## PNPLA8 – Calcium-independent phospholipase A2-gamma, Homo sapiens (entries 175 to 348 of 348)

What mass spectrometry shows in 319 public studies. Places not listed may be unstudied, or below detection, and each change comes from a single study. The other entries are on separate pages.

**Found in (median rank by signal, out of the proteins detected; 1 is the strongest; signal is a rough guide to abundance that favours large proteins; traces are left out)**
SW480 cells: #4600 of 7700 (4 studies, 2600 to 6200)
testis: #4000 of 5700 (1 study)
AML cells: #4300 of 6600 (1 study)
exocrine pancreas: #4300 of 6700 (1 study)
mesenchymal stem cells: #4200 of 6300 (1 study)
skin organoid epidermis: #4500 of 7100 (1 study)
cultured breast cell line: #4400 of 6900 (1 study)
N/TERT-1 keratinocytes: #4400 of 6900 (1 study)
fibroblasts (Homo sapiens with human cytomegalovirus): #4300 of 6600 (1 study)
Merkel cell carcinoma xenograft tumor (Homo sapiens with Mus musculus): #5500 of 11000 (1 study)
ovarian clear cell carcinoma cells: #4200 of 6100 (1 study)
K029A cells: #4300 of 6300 (1 study)
choroid plexus organoids: #4300 of 6300 (1 study)
HAP1 cells: #4600 of 7200 (5 studies, 3100 to 5200)
GAMG cells: #4400 of 6600 (1 study)
HEK293 cells: #4800 of 7800 (4 studies, 3500 to 5900)
LM2 cells: #4700 of 7400 (1 study)
intestinal organoid monolayers (Homo sapiens with microbial community): #4400 of 6300 (1 study)
LS180 cells: #5800 of 11000 (1 study)
MIA PaCa-2 cells: #4900 of 7700 (2 studies, 4100 to 5700)
MDA-MB-468 cells: #5800 of 11000 (1 study)
T-ALL cells: #4900 of 7500 (1 study)
JJN-3 cells: #5200 of 8400 (1 study)
BE(2)-C cells: #4900 of 7400 (1 study)
A375 cells: #5100 of 8000 (3 studies, 4700 to 5200)
Flp-In T-REx 293 cells: #5200 of 8300 (1 study)
breast tumor: #4700 of 6700 (1 study)
ovarian tumor: #5100 of 7700 (2 studies, 4300 to 5900)
endothelial colony forming cells: #5300 of 8300 (1 study)
breast: #5000 of 7300 (1 study)
OPM-2 cells: #5300 of 8100 (1 study)
PC-3 cells: #5300 of 7900 (2 studies, 4600 to 6000)
urothelial cells (Homo sapiens with BK polyomavirus): #5200 of 7500 (1 study)
liver endothelial cells: #5500 of 8400 (1 study)
urothelial cells: #5200 of 7500 (1 study)
blood outgrowth endothelial cells: #5600 of 8300 (1 study)
HT-1080 cells: #5800 of 8900 (1 study)
cultured cancer cells: #5700 of 8300 (1 study)
cardiac endothelial cells: #5800 of 8400 (1 study)
T-REx-293 cells: #6100 of 8900 (1 study)
embryoid bodies: #6600 of 9500 (1 study)

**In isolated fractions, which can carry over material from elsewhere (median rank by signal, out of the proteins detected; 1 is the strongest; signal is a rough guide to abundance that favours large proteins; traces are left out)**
HEK293T cells, mitochondria: #460 of 2700 (1 study)
16HBE14o- cells, microvesicles (Homo sapiens with Mycobacteroides abscessus): #820 of 4500 (1 study)
NCCIT cells, membranes: #830 of 3400 (1 study)
SH-SY5Y cells, mitochondria: #800 of 3000 (1 study)
retinal pigment epithelium, mitochondria-enriched fraction: #1100 of 4100 (1 study)
cerebral cortex, synaptoneurosomes: #1400 of 5400 (1 study)
glioblastoma cells, mitochondria-associated membranes: #1900 of 7500 (1 study)
angular gyrus, sarkosyl-insoluble fraction: #2000 of 7500 (1 study)

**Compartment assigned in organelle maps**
mitochondrion: NCI-H1568 cells, NCI-H1975 cells, NCI-H2009 cells, MRC-5 cells, U2OS cells, SGBS adipocytes
mitochondrial membrane: HCC827 cells, MCF7 cells, NCI-H322 cells

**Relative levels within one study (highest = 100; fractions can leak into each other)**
central nervous system cancer cell lines 100, thyroid cancer cells 97, urinary tract cancer cells 64, upper aerodigestive tract cancer cell lines 64, down to esophagus cancer cell lines 42
SK-BR-3 cells 100, HCC70 cells 89, HCC1569 cells 85, MCF7 cells 83, down to HCC1937 cells 45
TALL-104 cells 100, TMD5 cells 97, COG-LL-355h cells 85, Kasumi-2 cells 83, down to Jurkat cells 43
fractions of blood plasma: extracellular vesicles 100
GIN31 cells membranes 100, GIN28 cells membranes 66, GIN8 cells membranes 39
fractions of MDA-MB-231 cells: motile vesicles 100, blebbisomes 69, large extracellular vesicles 30, small extracellular vesicles 6

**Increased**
adipogenic differentiation (14 days) vs undifferentiated [human bone marrow-derived mesenchymal stromal cells expanded in culture]: 4.5-fold (n=5)
day 25 vs day 0 of differentiation [human cerebral organoids derived from stem cells]: 1.6-fold (n=4)
day 43 vs day 0 of differentiation [human cerebral organoids derived from stem cells]: 1.5-fold (n=4)
day 70 vs day 0 of differentiation [human cerebral organoids derived from stem cells]: 2-fold (n=4)
day 120 vs day 0 of differentiation [human cerebral organoids derived from stem cells]: 2.2-fold (n=4)
cortical organoids (IDMA medium) vs undifferentiated iPSCs [10-week cortical organoids differentiated from human induced pluripotent stem cells vs human induced pluripotent stem cells (UCLiOO017-A-1 line)]: quantified only in IDMA organoid (n=3)
cortical organoids (BrainPhys medium) vs undifferentiated iPSCs [10-week cortical organoids differentiated from human induced pluripotent stem cells vs human induced pluripotent stem cells (UCLiOO017-A-1 line)]: quantified only in BrainPhys organoid (n=3)
14 days of differentiation (PBS) vs undifferentiated [human neural stem cells differentiated in culture for 14 days vs human neural stem cells in culture]: 2.1-fold (n=3)
30 days of differentiation vs undifferentiated stem cells [human neocortex-derived neuroepithelial stem cell cultures]: 2.4-fold (n=3)
60 days of differentiation vs undifferentiated stem cells [human neocortex-derived neuroepithelial stem cell cultures]: 3.8-fold (n=3)
90 days of differentiation vs undifferentiated stem cells [human neocortex-derived neuroepithelial stem cell cultures]: 4-fold (n=3)
120 days of differentiation vs undifferentiated stem cells [human neocortex-derived neuroepithelial stem cell cultures]: 2.5-fold (n=2)
rosiglitazone vs solvent control [adipocytes differentiated in culture from stromal vascular fraction cells of human subcutaneous adipose tissue]: 3.3-fold (n=7)
late basophilic stage vs proerythroblast/early basophilic stage [FACS-sorted erythroid cells from in vitro differentiation of human CD34+ hematopoietic stem and progenitor cells]: 1.6-fold (n=4)
polychromatophilic stage vs late basophilic stage [FACS-sorted erythroid cells from in vitro differentiation of human CD34+ hematopoietic stem and progenitor cells]: 1.5-fold (n=4)
5 µM FRB44 vs untreated [patient-derived GNS166 glioma stem cells cultured as adherent neural stem cell cultures]: 1.6-fold (n=4)
5 µM FRB56 vs untreated [patient-derived GNS166 glioma stem cells cultured as adherent neural stem cell cultures]: 1.8-fold (n=4)
YRDC knockdown vs control knockdown, both in high threonine medium [human GSC456 glioblastoma stem cells]: 1.7-fold (n=4)
gefitinib-resistant HCC827/GR vs parental HCC827 [human HCC827 lung adenocarcinoma cells]: 2.3-fold (n=3)
ATP5F1B knockout vs wild type [human HEK293 cells]: 1.5-fold (n=3)
hypoxia (1% O2, 1 week) vs normoxia (21% O2) [human HEK293 wild-type cells]: 2-fold (n=3)
chronic heat stress 39 °C for 4 days vs 37 °C, wild type [human HEK293T cells]: 1.7-fold (n=3)
chronic heat stress 39 °C for 4 days vs 37 °C, Hsp90α knockout [human HEK293T cells]: 1.6-fold (n=3)
chronic heat stress 39 °C for 4 days vs 37 °C, Hsp90β knockout [human HEK293T cells]: 1.6-fold (n=3)
Torin2 (24 h) vs DMSO [human HMC3 microglial cells]: 2-fold (n=3)
RSL3 vs vehicle (DMSO) [human HT-1080 fibrosarcoma cells]: 1.6-fold (n=3)
dengue virus 2 infection vs mock, in empty-vector control cells [human Huh7.5 hepatoma cells transduced with lentivirus]: 2.3-fold (n=5)
Inflachromene (5 days) vs untreated [proliferative early-passage human IMR90 lung fibroblasts]: 1.7-fold (n=3)
serum starvation (0.01% FBS, 1 day) vs complete medium [proliferative early-passage human IMR90 lung fibroblasts]: 1.7-fold (n=3)
induced hepatocytes vs iPSCs, both control [induced hepatocytes differentiated from human iPSCs in culture vs human induced pluripotent stem cells]: 2.5-fold (n=5)
Ngn2-induced neurons (18 days) vs hiPSCs [human hiPSC-derived Ngn2-induced neurons vs human hiPSCs]: 16-fold (n=2)
day 1 vs day 0 of neuronal differentiation [H9 human embryonic stem cells differentiating into induced neurons by NGN2 induction]: 2.1-fold (n=2)
day 2 vs day 0 of neuronal differentiation [H9 human embryonic stem cells differentiating into induced neurons by NGN2 induction]: 3-fold (n=2)
day 4 vs day 0 of neuronal differentiation [H9 human embryonic stem cells differentiating into induced neurons by NGN2 induction]: 4-fold (n=2)
day 6 vs day 0 of neuronal differentiation [H9 human embryonic stem cells differentiating into induced neurons by NGN2 induction]: 5.5-fold (n=2); this study has 3 more such comparisons
9 days of differentiation vs undifferentiated iPSCs [human iPSC-derived NGN2-induced glial-free excitatory neurons (igNeurons) differentiated from iPSCs]: quantified only in Day 9 (n=3)
day 15 vs day 9 of differentiation [human iPSC-derived NGN2-induced glial-free excitatory neurons (igNeurons) differentiated from iPSCs]: 1.7-fold (n=3)
day 40 neurons vs undifferentiated iPSCs [human iPSC-derived NGN2-induced glial-free excitatory neurons (igNeurons) differentiated from iPSCs]: quantified only in Day 40 (n=3)
day 60 vs day 5 of maturation, wild type [human iPSC-derived cardiomyocytes]: 5-fold (n=3)
iPSC-derived endothelial cells (day 21) vs undifferentiated iPSCs [human iPSC-derived endothelial cells vs human induced pluripotent stem cells]: 3.4-fold (n=3)
day 17 of differentiation vs day 0 [human induced pluripotent stem cells differentiated into keratinocytes in culture]: 2.1-fold (n=5)
day 7 of neuronal differentiation vs undifferentiated iPSCs [human KOLF2.1J iPSCs differentiated into neurons in culture]: 1.6-fold (n=5)
day 10 of neuronal differentiation vs undifferentiated iPSCs [human KOLF2.1J iPSCs differentiated into neurons in culture]: 1.6-fold (n=5)
day 14 of neuronal differentiation vs undifferentiated iPSCs [human KOLF2.1J iPSCs differentiated into neurons in culture]: 1.7-fold (n=5)
day 21 of neuronal differentiation vs undifferentiated iPSCs [human KOLF2.1J iPSCs differentiated into neurons in culture]: 1.8-fold (n=5)
day 28 of neuronal differentiation vs undifferentiated iPSCs [human KOLF2.1J iPSCs differentiated into neurons in culture]: 2-fold (n=5)
day 4 of differentiation vs day 0 iPSCs [human Ff-I01 iPSCs differentiated into hepatocyte-like cells in 2D culture]: 1.5-fold (n=2)
day 7 of differentiation vs day 0 iPSCs [human Ff-I01 iPSCs differentiated into hepatocyte-like cells in 2D culture]: 1.7-fold (n=3)
day 9 of differentiation vs day 0 iPSCs [human Ff-I01 iPSCs differentiated into hepatocyte-like cells in 2D culture]: 1.7-fold (n=3)
day 11 of differentiation vs day 0 iPSCs [human Ff-I01 iPSCs differentiated into hepatocyte-like cells in 2D culture]: 2.7-fold (n=3); this study has 3 more such comparisons
pitavastatin (24 h) vs DMSO, in LacZ-expressing cells [chronically BRAF-inhibitor adapted human K029A melanoma cells]: 1.4-fold (n=3)
CDS2 knockout vs control sgRNA [human K562 leukemia cells]: 1.5-fold (n=4)
LIN28A overexpression vs empty vector [human K562 cells stably transduced with a lentiviral vector]: 1.3-fold (n=3)
differentiation day 3 (72 h) vs proliferating myoblasts (day -1) [immortalized human KM155C25 skeletal muscle satellite cells]: 1.4-fold (n=3)
differentiation day 4 (96 h) vs proliferating myoblasts (day -1) [immortalized human KM155C25 skeletal muscle satellite cells]: 1.5-fold (n=3)
10 nM R1881 vs ethanol vehicle [human LNCaP cells grown in charcoal-stripped serum medium]: 2-fold (n=3)
compound T (48 h) vs DMSO [human LNCaP cells]: 2-fold (n=3)
day 15 of differentiation vs day 0, wild type [human LUHMES cells differentiated towards neurons in culture]: quantified only in WT day 15 (n=3)
CL1-5 cell line vs CL1-0 cell line [membrane proteins from human lung adenocarcinoma cell lines]: quantified only in CL1-5 (n=3)
FGF4 (24 h) vs control [human MCF-7 breast cancer cells]: 1.8-fold (n=3)
ruxolitinib vs untreated, both in hypoxia (1% O2) [mitochondria isolated from human MCF-7 cells]: 3.2-fold
STARD7 shRNA knockdown vs control shRNA [human MCF7 breast cancer cells]: 1.5-fold (n=3)
long-term estrogen-deprived (LTED) cells in their own estrogen-free medium vs parental cells in normal medium [human MCF7 breast cancer cells]: 1.8-fold (n=3)
tamoxifen-resistant (TAMR) cells with 4-hydroxytamoxifen vs parental cells in normal medium [human MCF7 breast cancer cells]: 1.6-fold (n=3)
long-term estrogen deprivation vs parental regular medium [human MCF7 breast cancer cells]: 1.6-fold (n=3)
palbociclib (7 days) vs DMSO, in serum-containing medium [human MDA-MB-231 breast cancer cells]: 1.6-fold (n=2)
palbociclib (7 days) vs DMSO, serum-free medium for the last 24 h [human MDA-MB-231 breast cancer cells]: 1.4-fold (n=3)
JPH203 vs untreated [human MIA PaCa-2 pancreatic cancer cells]: 1.4-fold (n=3)
dexamethasone plus spironolactone 10 µM vs solvent control [human MM1.S multiple myeloma cells]: 1.6-fold (n=4)
E14 (1 µM, 18 h) vs DMSO [human MM.1S multiple myeloma cells]: 1.5-fold (n=4)
IFN-γ (48 h) vs no IFN-γ, both with PTP4A1 siRNA [human NCI-H1944 lung adenocarcinoma cells]: 1.4-fold (n=3)
CDS2 knockout vs control sgRNA [human NCI-H2030 lung cancer cells]: 1.5-fold (n=4)
RMC-7977 (168 h) vs DMSO [human PANC-1 pancreatic cancer cells]: 1.5-fold (n=3)
500 nM brequinar (7 days) vs DMSO [human PaTu-8902 pancreatic cancer cells]: 2.3-fold (n=3)
5 uM brequinar (7 days) vs DMSO [human PaTu-8902 pancreatic cancer cells]: 3-fold (n=3)
compound T (48 h) vs DMSO [human PC3 cells]: 1.7-fold (n=3)
β-boswellic acid (50 µM, 48 h) vs untreated [human PC-3 prostate cancer cells]: 1.7-fold (n=3)
day 3 vs day 0 of neuronal induction, 2D culture [human ReNcell neural stem cells differentiated into neurons]: 1.6-fold (n=2)
day 8 vs day 0 of neuronal induction, 2D culture [human ReNcell neural stem cells differentiated into neurons]: 2.5-fold (n=2)
day 18 vs day 0 of neuronal induction, 2D culture [human ReNcell neural stem cells differentiated into neurons]: 2.5-fold (n=2)
day 3 vs day 0 of neuronal induction, 3D culture [human ReNcell neural stem cells differentiated into neurons]: 1.5-fold (n=2); this study has 2 more such comparisons
CTCF degradation by IAA (48 h) vs untreated [human SEM B-cell acute lymphoblastic leukemia cells carrying an auxin-inducible degron on CTCF]: 1.4-fold (n=3)
differentiated vs undifferentiated, wild type [human SH-SY5Y neuroblastoma cells]: 1.9-fold (n=3)
FT671 vs DMSO, undifferentiated [human SH-SY5Y neuroblastoma cells]: 2.1-fold (n=3)
retinoic acid in 10% FBS for 6 days vs undifferentiated [human SH-SY5Y neuroblastoma cells]: 2.8-fold (n=3)
retinoic acid then retinoic acid plus TPA in 10% FBS for 6 days vs undifferentiated [human SH-SY5Y neuroblastoma cells]: 2.6-fold (n=3)
retinoic acid then retinoic acid plus TPA in 3% FBS for 6 days vs undifferentiated [human SH-SY5Y neuroblastoma cells]: 2.5-fold (n=3)
differentiation for 10 days vs undifferentiated, wild type [human SH-SY5Y neuroblastoma cells]: 2.3-fold (n=3)
DOT1L inhibitor plus EZH2 inhibitor vs DMSO [human SU-DHL-6 diffuse large B cell lymphoma cells]: 1.6-fold (n=4)
hypoxia vs normoxia, both at pH 7.4 [human SW1222 colorectal cancer cells]: 1.6-fold (n=3)
hypoxia vs normoxia, both at pH 6.4 [human SW1222 colorectal cancer cells]: 2.5-fold (n=3)
acidic pH 6.4 vs pH 7.4, both in hypoxia [human SW1222 colorectal cancer cells]: 1.8-fold (n=3)
day 60 vs day 40 [intact dorsal forebrain-enriched telencephalic organoids grown from human H9 embryonic stem cells]: 1.5-fold (n=3)
2% DMSO vs N2B27 medium without DMSO [human naive pluripotent stem cells differentiated in 2D culture toward trophectoderm]: 1.6-fold

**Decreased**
EBV infection (2 days) vs uninfected [primary B cells isolated from human peripheral blood and cultured]: 1.6-fold (n=3)
EBV infection (4 days) vs uninfected [primary B cells isolated from human peripheral blood and cultured]: 2.7-fold (n=3)
EBV infection (7 days) vs uninfected [primary B cells isolated from human peripheral blood and cultured]: 2.8-fold (n=3)
EBV infection (14 days) vs uninfected [primary B cells isolated from human peripheral blood and cultured]: 2.5-fold (n=3)
EBV infection (28 days) vs uninfected [primary B cells isolated from human peripheral blood and cultured]: 2.7-fold (n=3)
7 days storage vs immediate processing, citrate tube [large extracellular vesicles isolated from blood plasma of healthy adults]: 4.6-fold (n=3)
NCGC-6782 (1 µM, 24 h) vs DMSO [human HT-1080 cells]: 2.2-fold (n=4)
iPSC 201B7 vs parental dermal fibroblasts [human induced pluripotent stem cells 201B7 vs human dermal fibroblasts HDF1388 in culture]: 1.7-fold (n=3)
PUM2 siRNA vs non-targeting siRNA [human KGN granulosa tumor cells]: 1.6-fold (n=3)
signet ring carcinoma cells vs non-cancerous epithelial cells [laser-microdissected cells from formalin-fixed prostate tissue of a patient with signet ring cell carcinoma]: 1.7-fold (n=3)
MZ1-resistant vs parental [human SUM159 breast cancer cells]: 1.8-fold (n=4)
10 µM ALGERNON (72 h) vs untreated [human U251 glioblastoma cells]: 1.6-fold (n=3)

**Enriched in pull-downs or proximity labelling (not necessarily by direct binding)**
MTS-APEX2 labelling pull-down vs negative control [streptavidin pull-downs of biotin-labelled proteins from human HEK293 cells expressing mitochondrial matrix-targeted APEX2]: quantified only in MTS-APEX2 (n=3)
EGFP-MAST1 truncation mast27 pull-down vs EGFP alone [GFP-Trap pull-downs from human HEK293 cells overexpressing EGFP-tagged constructs]: 36-fold (n=3)
EGFP-MAST1 truncation mast116 pull-down vs EGFP alone [GFP-Trap pull-downs from human HEK293 cells overexpressing EGFP-tagged constructs]: 39-fold (n=3)
EGFP-MAST1 truncation mast168 pull-down vs EGFP alone [GFP-Trap pull-downs from human HEK293 cells overexpressing EGFP-tagged constructs]: 46-fold (n=3)
AFG3L2 E408Q-His pull-down vs cells without His-tagged bait [anti-His pull-downs from human HEK293T Flp-In T-REx cells after DSP cross-linking and digitonin lysis]: 4.2-fold (n=4)

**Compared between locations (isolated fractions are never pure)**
density fraction 7 (mitochondria-enriched EVs) vs fraction 4 (endo-lysosomal-enriched EVs) [extracellular vesicles isolated by density gradient from postmortem brain tissue of individuals with Alzheimer's disease]: 3.3-fold higher (n=8)
membrane/organelle fraction vs cytosol, resting cells [Homo sapiens CD4+ T cells]: 4.3-fold higher (n=3)
MoVes vs small EVs [extracellular vesicles from human MDA-MB-231 breast cancer cells]: 17-fold higher (n=3)
hSYN1::dTomato+ neurons vs SOX2::EGFP+ progenitors at day 60 [Homo sapiens]: 1.8-fold higher (n=3)
hSYN1::dTomato+ neurons vs SOX2::EGFP+ progenitors at day 90 [Homo sapiens]: 1.7-fold higher (n=3)
islets vs exocrine tissue, non-pregnant [Homo sapiens]: 1.9-fold higher (n=6)